**Gasterosteus aculeatus Cytochrome c oxidase subunit 6B (G3P8F3)**

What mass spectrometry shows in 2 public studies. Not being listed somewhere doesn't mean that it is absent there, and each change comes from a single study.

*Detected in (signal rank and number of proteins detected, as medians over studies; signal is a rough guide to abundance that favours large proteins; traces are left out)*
liver: no. 150 of 710 (1 study)
gill: no. 260 of 1200 (1 study)

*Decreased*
Alaskan brackish-water population vs Bodega Harbor marine population, in gills of wild threespine sticklebacks: 8× (n=6)